Proteome of a Francisella novicida U112 lysine decarboxylase (ldcF) deletion mutant compared with wild type

LdcF (FTN_0504, formerly annotated CadA) is the only lysine decarboxylase in Francisella. It converts L-lysine into the polyamine cadaverine, and earlier transposon screens linked it to survival in mouse spleen. An unmarked chromosomal deletion of ldcF was made by allelic exchange, with the resistance cassette later excised, and compared with the parental strain. Both strains were grown in MMH broth at 37 °C to late logarithmic phase before whole-cell proteomics.

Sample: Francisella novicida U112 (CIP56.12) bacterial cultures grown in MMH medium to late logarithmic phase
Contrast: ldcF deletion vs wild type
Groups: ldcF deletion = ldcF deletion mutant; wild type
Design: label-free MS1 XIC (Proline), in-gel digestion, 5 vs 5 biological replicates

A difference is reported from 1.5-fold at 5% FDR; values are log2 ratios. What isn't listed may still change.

Of 1266 proteins compared, 39 were higher and 39 lower in “ldcF deletion” than in “wild type”.

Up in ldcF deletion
FTN_1357; +3.9, 4/4 agree
Sugar transferase involved in lipopolysaccharide synthesis (FTN_1220); +3.6, 5/5 agree
L-lysine 2,3-aminomutase (FTN_0722); +3.4, 5/5 agree
Uncharacterized protein (FTN_1386); +2.8, 5/5 agree
FTN_0075; +2.4, 5/5 agree
Uncharacterized protein (FTN_0904); +1.9, 5/5 agree
ATP-binding Cassette (ABC) superfamily protein (FTN_1267); +1.7, 5/5 agree
Oxidoreductase (FTN_1388); +1.4, 5/5 agree
Aspartate/glutamate transporter (FTN_0004); +1.4, 5/5 agree
Conserved hypothetical membrane protein (FTN_0829); +1.3, 5/5 agree
Uncharacterized protein (FTN_0452); +1.3, 5/5 agree
Uncharacterized protein (FTN_0006); +1.2, 5/5 agree
Pilus assembly protein (FTN_1506); +1.2, 5/5 agree
Holliday junction branch migration complex subunit RuvA (ruvA); +1.1, 5/5 agree
FTN_0299; +1.1, 5/5 agree
Acid phosphatase, HAD superfamily protein (FTN_1061); +1.0, 5/5 agree
L-threonine 3-dehydrogenase (tdh); +0.9, 5/5 agree
N-acetylmuramic acid 6-phosphate etherase (murQ); +0.9, 5/5 agree
FTN_0413; +0.8, 5/5 agree
FTN_0623; +0.8, 5/5 agree
Small conductance mechanosensitive ion channel (MscS) family protein (FTN_0872); +0.8, 5/5 agree
Phosphosugar binding protein (FTN_1080); +0.8, 5/5 agree
Isochorismatase family protein (FTN_1015); +0.8, 5/5 agree
FTN_1286; +0.7, 5/5 agree
FTN_1347; +0.7, 5/5 agree
UDP-N-acetylmuramoylalanine--D-glutamate ligase (murD); +0.7, 5/5 agree
FTN_0838; +0.7, 5/5 agree
tRNA uridine(34) hydroxylase (trhO); +0.7, 5/5 agree
Allophanate hydrolase subunit 2 (FTN_0089); +0.7, 5/5 agree
dITP/XTP pyrophosphatase (FTN_1468); +0.6, 5/5 agree
FTN_0561; +0.6, 5/5 agree
FTN_1094; +0.6, 5/5 agree
Ribonuclease 3 (rnc); +0.6, 5/5 agree

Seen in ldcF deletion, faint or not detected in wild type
Metabolite:H+ symporter (MHS) family protein (FTN_0003); 5/5 replicates
tRNA-dihydrouridine synthase (FTN_0987); 4/5 replicates
FTN_0991; 5/5 replicates
Ribosomal RNA small subunit methyltransferase J (rsmJ); 4/5 replicates
Uncharacterized protein (FTN_0396); 4/5 replicates
Serine permease (FTN_0176); 4/5 replicates

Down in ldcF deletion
FTN_0652; -2.4, 5/5 agree
FTN_1176; -2.3, 4/4 agree
Proton-dependent oligopeptide transporter (POT) family protein, di-or tripeptide:H+ symporter (FTN_0885); -2.2, 5/5 agree
FTN_1453; -2.2, 5/5 agree
Uncharacterized protein (FTN_1775); -1.8, 2/2 agree
Type VI secretion system baseplate subunit TssF (FTN_0050); -1.8, 3/3 agree
Acetyltransferase (FTN_1348); -1.4, 5/5 agree
Amino acid permease (FTN_0898); -1.3, 5/5 agree
FTN_1121; -1.3, 3/3 agree
PAC domain-containing protein (FTN_0862); -1.3, 5/5 agree
Uracil-DNA glycosylase (ung); -1.3, 4/4 agree
Proton-dependent oligopeptide transporter (POT) family protein, di-or tripeptide:H+ symporter (FTN_1272); -1.2, 5/5 agree
FTN_1727; -1.2, 5/5 agree
FTN_1258; -1.1, 5/5 agree
Type IV / VI secretion system DotU domain-containing protein (FTN_1316); -1.0, 5/5 agree
Transcriptional regulator, LysR family (FTN_1628); -1.0, 5/5 agree
site-specific DNA-methyltransferase (adenine-specific) (FTN_1152); -1.0, 5/5 agree
CRISPR-associated endonuclease Cas12a (cas12a); -1.0, 5/5 agree
ThiF family protein (FTN_0976); -1.0, 5/5 agree
Glycosyl transferase, group 1 (FTN_1218); -0.9, 5/5 agree
Type IV pili, pilus assembly protein (FTN_0389); -0.9, 5/5 agree
Glycosyl transferase, group 1 (FTN_1212); -0.9, 5/5 agree
FTN_0386; -0.9, 5/5 agree
Uncharacterized protein (FTN_0137); -0.9, 5/5 agree
FTN_1290; -0.9, 5/5 agree
FTN_0687; -0.7, 5/5 agree
Uncharacterized protein (FTN_1254); -0.7, 5/5 agree
Type I restriction enzyme endonuclease subunit (FTN_0710); -0.7, 5/5 agree
FTN_0902; -0.7, 5/5 agree
Small ribosomal subunit protein bS6 (rpsF); -0.6, 5/5 agree
FTN_0905; -0.6, 5/5 agree
Ancillary SecYEG translocon subunit (FTN_1547); -0.6, 5/5 agree
Short chain dehydrogenase (FTN_1459); -0.6, 5/5 agree

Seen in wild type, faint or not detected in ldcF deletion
Lysine decarboxylase (FTN_0504); 5/5 replicates
Ribosomal RNA small subunit methyltransferase D (FTN_0655); 5/5 replicates
Uncharacterized protein (FTN_0308); 5/5 replicates
Lipopolysaccharide export system permease protein LptF (FTN_0659); 4/5 replicates
FTN_0823; 5/5 replicates
FTN_0773; 5/5 replicates

Lysine decarboxylase is not detected in the mutant. Other lysine-related enzymes also shift: L-lysine 2,3-aminomutase rises about tenfold, and FTN_1727 (DapD, lysine biosynthesis) falls. The changes also touch DNA repair (uracil-DNA glycosylase lower, RuvA higher) and the virulence regulator MglA (FTN_1290), which is lower, and they come from a single mutant strain compared with its parent.